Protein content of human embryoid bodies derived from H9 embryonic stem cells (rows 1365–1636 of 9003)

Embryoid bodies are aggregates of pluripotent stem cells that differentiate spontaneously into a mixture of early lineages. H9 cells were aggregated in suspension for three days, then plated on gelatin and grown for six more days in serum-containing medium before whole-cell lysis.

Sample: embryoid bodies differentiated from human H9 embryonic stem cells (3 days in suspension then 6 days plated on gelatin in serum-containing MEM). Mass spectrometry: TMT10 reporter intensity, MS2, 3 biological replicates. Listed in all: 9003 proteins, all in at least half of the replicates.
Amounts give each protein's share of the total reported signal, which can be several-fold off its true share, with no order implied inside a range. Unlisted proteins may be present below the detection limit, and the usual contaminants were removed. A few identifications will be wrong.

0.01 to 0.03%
* A0A1W2PRB8 Cofactor required for Sp1 transcriptional activation subunit 6
* ABR
* ADK
* AGK
* AGPS
* AHCYL2
* AIDA
* AIF1L
* ALCAM
* ALDH3A2
* AMPD2
* ANPEP
* ANXA11
* ANXA7
* AP1M1
* APPL1
* ARAP1
* ARGLU1
* ARHGDIA
* ARHGEF7
* ARID2
* ARID3A
* ARL3
* ASNS
* ATP5F1C
* ATP5PB
* ATP5PO
* ATP6V1B2
* ATXN10
* BANF1
* BPNT1
* BSG
* BUB1B
* BUB3
* CAP2
* CASK
* CASP3
* CBL
* CCDC124
* CDC23
* CDH11
* CDV3
* CFDP1
* CHD2
* CHERP
* CLINT1
* CLIP2
* CLPX
* CMAS
* CMTR1
* COL5A1
* COLGALT1
* COPS3
* COPS5
* CORO1B
* COX4I1
* COX6C
* CSK
* CSPG4
* CSTF3
* CTSC
* CWC22
* DCAF1
* DDAH1
* DDX24
* DDX52
* DHX16
* DHX36
* DIAPH2
* DIP2B
* DNAJA2
* DNAJC10
* DNAJC11
* DYNC1LI2
* EBNA1BP2
* EEF1B2
* EGFR
* EHBP1
* EHMT1
* EHMT2
* EIF3I
* EIF4A2
* ELMO2
* ELP2
* EMC1
* ERAP1
* ERCC6L
* ERH
* ETFA
* EXOC7
* FANCD2
* FARP1
* FARSA
* FBL
* FDFT1
* FDPS
* FKBP8
* FLOT1
* FLOT2
* FMR1
* FRAS1
* FTSJ3
* GATAD2B
* GBE1
* GJA1
* GLDC
* GNAS
* GPC3
* GSTM2
* GTF2F1
* GTF3C2
* GTPBP1
* GYS1
* HERC4
* HMGB3
* HSDL2
* IK
* ILK
* IMPA1
* ITGA2
* JPT2
* KMT2A
* KPNA4
* KPNA6
* KYAT3
* LMAN2
* LMCD1
* LSS
* MAD2L1
* MAGI1
* MAP1S
* MAP2K4
* MAP7D1
* MBD3
* MCMBP
* MDK
* MPRIP
* MRPL11
* MRPS22
* MSH3
* MVP
* MYL6
* NBAS
* NCOR2
* NDUFV1
* NF1
* NHLRC2
* NIBAN2
* NIPSNAP1
* NIT2
* NMT1
* NOL6
* NPC2
* NRDC
* NUCB2
* NUDCD1
* NUDT5
* NUP160
* NUP85
* OSBP
* OXSR1
* PABPN1
* PALS1
* PAPSS1
* PARD3
* PARN
* PBDC1
* PC
* PDAP1
* PDLIM1
* PEDS1-UBE2V1
* PFN2
* PGM2L1
* PGM3
* PHF5A
* PHF6
* PITPNB
* PLEKHA5
* PLOD3
* PLXNA1
* PMPCB
* PMS1
* PPA2
* PPFIA1
* PPFIBP1
* PPIL1
* PPIL4
* PPME1
* PPP1R10
* PPP2R5D
* PPWD1
* PRIM1
* PRKAR2A
* PRPSAP2
* PRTG
* PSMA2
* PSMB1
* PSMB7
* PSMC4
* PSMD7
* PTGES2
* PTPN1
* PUM3
* PYCR1
* RAB10
* RABGAP1
* RAD21
* RAE1
* RAVER1
* RBM12
* RFC5
* RPL13
* RPL13A
* RPL27
* RPL28
* RPL36
* RPL37A
* RPS13
* RPS15
* RRM2
* SALL2
* SALL4
* SBDS
* SCP2
* SCYL1
* SCYL2
* SEPTIN10
* SETD3
* SETDB1
* SGTA
* SHMT1
* SHROOM2
* SLC25A6
* SNCA
* SNRNP40
* SOD1
* SPART
* SREK1
* SRP9
* SRPK1
* SRSF7
* STAM
* STXBP2
* TARDBP
* TBC1D13
* TBC1D15
* THOC3
* THOC5
* TIAL1
* TMOD3
* TP53I3
* TRIOBP
* TSR1
* TUBA1C
* TXNDC5
* TXNL1
* UBA3
* UBE4B
* UQCRB
* USP15
* USP39
* USP47
* UTP6
* VBP1
* VIRMA
* VPS33B
* WDR5
* WNK3
* XRCC4
* YY1
* ZMYM3
* ZNF318